**SAUSA300_2576, Phosphotransferase system, fructose-specific IIABC component in Staphylococcus aureus**

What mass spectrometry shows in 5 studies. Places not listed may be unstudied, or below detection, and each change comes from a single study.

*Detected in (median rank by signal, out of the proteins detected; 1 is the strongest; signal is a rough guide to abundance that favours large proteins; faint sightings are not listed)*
cultured cells | no. 540 of 1400 (4 studies, 470 to 1000)

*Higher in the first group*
Staphylococcus aureus USA300 LAC wild-type cells grown in TSB | 500 µM 2,2-dipyridyl (6 h) vs untreated | 1.5x (n=3)
cells of Staphylococcus aureus USA300 LAC grown in TSB | 6 h vs 3 h of growth | 31x (n=4)
cells of Staphylococcus aureus USA300 LAC grown in TSB | 16 h vs 3 h of growth | 18x (n=4)

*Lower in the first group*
Staphylococcus aureus USA300 Lac (JE2) cells | 6 µM L15 (5 h) vs DMSO | 5.1x (n=4)